== Danio rerio psme1, Proteasome activator complex subunit 1 [Q9PTH5] ==

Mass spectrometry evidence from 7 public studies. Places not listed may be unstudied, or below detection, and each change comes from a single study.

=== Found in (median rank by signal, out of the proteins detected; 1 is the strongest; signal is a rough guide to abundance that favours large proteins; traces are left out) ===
• gastrointestinal tract — no. 91 of 1700 (1 study)
• atrium — no. 480 of 5300 (1 study)
• ventricle — no. 470 of 5000 (1 study)
• sperm — no. 590 of 4700 (1 study)
• testis — no. 320 of 1100 (1 study)
• PAC2 cells — no. 840 of 6400 (1 study)
• liver — no. 960 of 5200 (1 study)
• eye — no. 990 of 2700 (1 study)